Galt, Galactose-1-phosphate uridylyltransferase, Rattus norvegicus [P43424]

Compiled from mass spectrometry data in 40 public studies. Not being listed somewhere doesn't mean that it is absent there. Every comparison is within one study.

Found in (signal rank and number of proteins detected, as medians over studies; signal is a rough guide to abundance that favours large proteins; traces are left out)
- liver [#1200 of 3400 (11 studies, middle half 1200 to 1600)]
- ovary [#1100 of 2400 (1 study)]
- left ventricle [#1900 of 5400 (1 study)]
- left atrium [#2000 of 5600 (1 study)]
- right ventricle [#2000 of 5300 (1 study)]
- lung [#2000 of 5100 (3 studies, 1600 to 2800)]
- right atrium [#2200 of 5700 (1 study)]
- heart [#2000 of 4300 (8 studies, middle half 1600 to 2400)]
- primitive heart tube [#2600 of 7100 (1 study)]
- spleen [#1700 of 2600 (1 study)]
- kidney [#2600 of 6200 (4 studies, 1700 to 3600)]
- cardiomyocytes [#2500 of 4700 (2 studies, 2000 to 3000)]
- heart left ventricle [#2200 of 3600 (2 studies, 2100 to 2300)]
- submandibular gland [#2500 of 4700 (1 study)]
- frontal cortex [#2900 of 5800 (2 studies, 1900 to 3800)]
- kidney tubules [#3000 of 5900 (1 study)]
- spinal cord [#3100 of 6000 (2 studies, 2500 to 3600)]
- trigeminal ganglion [#2800 of 4800 (1 study)]
- hippocampus [#3800 of 8500 (2 studies, 1700 to 5800)]
- PC12 cells [#2600 of 3900 (1 study)]
- heart primordium [#3600 of 7200 (1 study)]
- glomerulus [#3400 of 6200 (1 study)]
- cerebellar white matter [#3300 of 4900 (1 study)]
- INS-1E cells [#5100 of 10000 (1 study)]
- neurointermediate lobe of pituitary [#4200 of 7000 (1 study)]
- bone marrow mesenchymal stromal cells [#4600 of 7300 (1 study)]

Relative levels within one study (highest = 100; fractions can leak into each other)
- fractions of INS-1E cells: cytoplasm 100, whole 34, membranes 2

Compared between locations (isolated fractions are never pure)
- cytoplasm vs total lysate, in Rattus norvegicus INS-1E cells: 2.3-fold higher (n=3)
- membrane fraction vs total lysate, in Rattus norvegicus INS-1E cells: 19-fold lower (n=3)
- nucleus vs total lysate, in Rattus norvegicus INS-1E cells: quantified only in total (n=3)
- liver vs brain, in Rattus norvegicus: 5.9-fold higher (n=8, technical repeats)
- leg muscle vs kidney, in Rattus norvegicus: 1.8-fold lower (n=4)
- testis vs liver, both fresh frozen, in Rattus norvegicus: 4.3-fold lower (n=4)
- testis vs kidney, in Rattus norvegicus: 5.3-fold lower (n=4)